# Calcium/calmodulin-dependent protein kinase II inhibitor 2 (Camk2n2), Mus musculus [Q78WH7]

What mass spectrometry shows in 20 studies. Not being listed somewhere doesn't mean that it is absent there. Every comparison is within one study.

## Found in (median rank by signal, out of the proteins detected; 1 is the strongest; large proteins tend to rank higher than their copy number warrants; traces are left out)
  cortex  #1900 of 6700 (1 study)
  cerebral cortex  #2700 of 7100 (2 studies, 2500 to 2800)
  hypothalamus  #3200 of 6700 (2 studies, 2000 to 4400)
  cerebellum  #3400 of 6300 (2 studies, 3100 to 3600)
  striatum  #3600 of 6500 (3 studies, 3500 to 5400)
  brain  #4200 of 8100 (6 studies, 2500 to 5900)
  hippocampus  #3900 of 6800 (5 studies, 2300 to 4400)
  retina  #3900 of 6100 (2 studies, 2400 to 5300)
  cortical neurons  #5400 of 8600 (1 study)
  thalamus  #5500 of 8800 (1 study)

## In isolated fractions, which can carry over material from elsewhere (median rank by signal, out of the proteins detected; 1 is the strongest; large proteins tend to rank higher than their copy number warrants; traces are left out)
  inferior colliculus, synaptosome-enriched P2 fraction  #1200 of 4700 (1 study)

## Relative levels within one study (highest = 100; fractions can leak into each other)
  tectum 100, olfactory bulb 54, septum 53, cerebellum 52, down to hippocampus 40

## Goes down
  NMDA-induced chemical LTD vs untreated, in primary cortical neurons cultured from E16.5 C57BL/6 mouse embryos: 1.6× (n=4)

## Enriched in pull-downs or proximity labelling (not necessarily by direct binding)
  APEX2 labeling vs APEX2-negative control, in streptavidin pull-downs from ventral midbrain of adult mice with APEX2 expressed in dopaminergic neurons: quantified only in VM APEX2 (n=4)